Title: AAA-type ATPase (CDC48 subfamily (cdc48b), Haloferax volcanii [HVO_2700]

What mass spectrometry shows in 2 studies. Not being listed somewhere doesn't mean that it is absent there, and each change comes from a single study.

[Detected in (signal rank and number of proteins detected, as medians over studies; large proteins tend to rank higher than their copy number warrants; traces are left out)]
- cultured cells [no. 140 of 2200 (1 study)]

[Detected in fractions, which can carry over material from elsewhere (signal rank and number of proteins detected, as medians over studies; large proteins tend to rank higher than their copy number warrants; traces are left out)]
- cultured cells, soluble fraction [no. 210 of 2200 (1 study)]
- cultured cells, membranes [no. 350 of 2200 (1 study)]